Canis lupus Ribosomal L1 domain containing 1 (RSL1D1) [E2R7S5]

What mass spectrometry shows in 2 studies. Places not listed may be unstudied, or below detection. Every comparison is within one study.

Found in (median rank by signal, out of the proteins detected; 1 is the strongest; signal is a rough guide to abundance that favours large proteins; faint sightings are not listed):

MDCK cells (Canis lupus familiaris with Influenza A virus); no. 660 of 1300 (1 study)
SI-6 cells (Canis lupus familiaris with Influenza A virus); no. 680 of 1300 (1 study)

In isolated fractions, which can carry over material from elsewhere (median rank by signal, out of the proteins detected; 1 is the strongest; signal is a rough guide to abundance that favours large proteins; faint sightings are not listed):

dog uterine stromal cells, extracellular vesicles; no. 620 of 2200 (1 study)